## Sphinganine (C16)

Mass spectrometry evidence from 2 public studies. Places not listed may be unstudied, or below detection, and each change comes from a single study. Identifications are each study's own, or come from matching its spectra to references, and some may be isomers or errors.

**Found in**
blood serum (Homo sapiens) [1 study]
heart (Rattus norvegicus) [1 study]
liver (Rattus norvegicus) [1 study]